**Rattus norvegicus Dhx40 Probable ATP-dependent RNA helicase DHX40**

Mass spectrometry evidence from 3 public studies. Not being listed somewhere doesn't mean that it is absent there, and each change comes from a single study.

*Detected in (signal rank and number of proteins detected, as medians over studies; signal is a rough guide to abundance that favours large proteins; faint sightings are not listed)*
• INS-1E cells  rank 5000 of 10000 (1 study)
• cultured neuronal cells  rank 4100 of 6300 (1 study)
• heart primordium  rank 4400 of 7200 (1 study)

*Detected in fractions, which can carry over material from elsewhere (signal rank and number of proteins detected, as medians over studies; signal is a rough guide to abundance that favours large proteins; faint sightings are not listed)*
• INS-1E cells, nucleus  rank 2500 of 9300 (1 study)

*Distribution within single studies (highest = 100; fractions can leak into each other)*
• fractions of INS-1E cells: nucleus 100, membranes 62, whole 28, cytoplasm 13

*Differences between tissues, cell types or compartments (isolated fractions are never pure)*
• cytoplasm vs total lysate — Rattus norvegicus INS-1E cells — 2.8x lower (n=3)
• membrane fraction vs total lysate — Rattus norvegicus INS-1E cells — 1.8x higher (n=3)
• nucleus vs total lysate — Rattus norvegicus INS-1E cells — 3.4x higher (n=3)